# Gallus gallus Phosphatidylinositol-3,5-bisphosphate 3-phosphatase (MTMR1) [A0A1D5P2Z0]

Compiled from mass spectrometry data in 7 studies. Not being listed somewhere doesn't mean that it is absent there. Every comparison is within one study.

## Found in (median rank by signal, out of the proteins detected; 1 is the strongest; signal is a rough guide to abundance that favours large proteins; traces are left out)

* bursa of Fabricius (Gallus gallus with Reticuloendotheliosis virus)	#1400 of 5600 (1 study)
* chondrogenic micromass culture	#3100 of 5900 (1 study)
* brain	#3300 of 6300 (1 study)
* DT40 cells	#3300 of 5100 (2 studies, 2800 to 3900)
* midbrain	#3600 of 5800 (1 study)

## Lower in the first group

* chondrogenic micromass cultures from chicken embryonic limb bud chondroprogenitor cells; day 15 vs day 1 of chondrogenic culture: 1.6x (n=3)

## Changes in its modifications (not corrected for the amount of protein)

* S48 phosphorylation (A0A1D5PA82): chicken embryos (blastoderm); cold storage at 16 °C for 1 day vs fresh: 1.3x higher (n=3)
* S48 phosphorylation (A0A1D5PA82): chicken embryos (blastoderm); diapause (cold storage at 16 °C for about a week) vs fresh: 1.4x higher (n=3)